## PLEOSDRAFT_1061253, Aldo_ket_red domain-containing protein in Pleurotus ostreatus

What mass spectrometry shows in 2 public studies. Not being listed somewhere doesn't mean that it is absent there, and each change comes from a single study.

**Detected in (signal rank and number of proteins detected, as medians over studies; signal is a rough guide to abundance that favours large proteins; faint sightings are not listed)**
- cultured cells | no. 320 of 3500 (2 studies, 170 to 470)

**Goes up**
- 70% glucose/30% xylose vs glucose only as carbon source — Pleurotus ostreatus mycelium grown in submerged culture — 1.9× (n=2)

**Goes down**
- xylose only vs glucose only as carbon source — Pleurotus ostreatus mycelium grown in submerged culture — 2.5× (n=2)